## CCDC12, Coiled-coil domain containing 12 in Gallus gallus

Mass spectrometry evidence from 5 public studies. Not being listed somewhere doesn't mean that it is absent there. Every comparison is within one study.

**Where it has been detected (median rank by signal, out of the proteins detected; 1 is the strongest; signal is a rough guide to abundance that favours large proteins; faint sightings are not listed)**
- DT40 cells [no. 860 of 6100 (1 study)]
- chondrogenic micromass culture [no. 2400 of 5900 (1 study)]
- midbrain [no. 2900 of 5800 (1 study)]
- liver [no. 3600 of 5300 (1 study)]

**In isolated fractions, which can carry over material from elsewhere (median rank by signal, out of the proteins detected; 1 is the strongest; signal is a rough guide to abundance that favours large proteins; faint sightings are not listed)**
- DT40 cells, chromatin [no. 330 of 4200 (1 study)]

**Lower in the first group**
- day 15 vs day 1 of chondrogenic culture [chondrogenic micromass cultures from chicken embryonic limb bud chondroprogenitor cells]: 3.4× (n=3)
- day 6 vs day 1 of chondrogenic culture [chondrogenic micromass cultures from chicken embryonic limb bud chondroprogenitor cells]: 3.8× (n=3)